ARL6 – ADP-ribosylation factor-like protein 6, Gallus gallus [A0A1D5PWK2]

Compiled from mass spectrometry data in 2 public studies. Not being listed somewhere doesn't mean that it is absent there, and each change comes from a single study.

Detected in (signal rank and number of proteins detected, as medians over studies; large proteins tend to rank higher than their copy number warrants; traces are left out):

midbrain [#3700 of 5800 (1 study)]
chondrogenic micromass culture [#4000 of 5900 (1 study)]

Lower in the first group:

chondrogenic micromass cultures from chicken embryonic limb bud chondroprogenitor cells | day 15 vs day 1 of chondrogenic culture | 1.8-fold (n=3)